Rattus norvegicus Pabpc2, Poly(A) binding protein, cytoplasmic 2

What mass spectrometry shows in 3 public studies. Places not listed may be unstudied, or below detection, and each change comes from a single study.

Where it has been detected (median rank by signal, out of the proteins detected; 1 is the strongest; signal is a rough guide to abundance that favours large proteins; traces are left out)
  bone marrow mesenchymal stromal cells: rank 860 of 7300 (1 study)
  spermatids: rank 1600 of 4200 (1 study)
  testis: rank 1900 of 5600 (1 study)
  spermatocytes: rank 1900 of 4300 (1 study)
  lung: rank 2500 of 5100 (1 study)

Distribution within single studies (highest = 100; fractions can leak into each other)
  testis 100, lung 60, kidney 54

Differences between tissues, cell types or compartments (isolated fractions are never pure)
  testis vs kidney — Rattus norvegicus — 1.9× higher (n=4)